== TCDM_12557, N-acetyltransferase domain-containing protein, Trypanosoma cruzi ==

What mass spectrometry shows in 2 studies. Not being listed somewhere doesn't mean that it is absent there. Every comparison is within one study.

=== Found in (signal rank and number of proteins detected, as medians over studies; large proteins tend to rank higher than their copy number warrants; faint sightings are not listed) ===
  cultured cells; #870 of 3400 (2 studies, 780 to 960)
  cultured cells (Trypanosoma cruzi with Rattus norvegicus); #1100 of 3100 (1 study)

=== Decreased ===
  metacyclic trypomastigotes vs epimastigotes [Trypanosoma cruzi Sylvio X10 metacyclic trypomastigotes purified from culture vs Trypanosoma cruzi Sylvio X10 epimastigotes from axenic culture]: 1.7x (n=4)
  amastigotes vs epimastigotes [Trypanosoma cruzi Sylvio X10 amastigotes purified from infected H9-C2 cardiomyocyte cultures vs Trypanosoma cruzi Sylvio X10 epimastigotes from axenic culture]: 1.6x (n=4)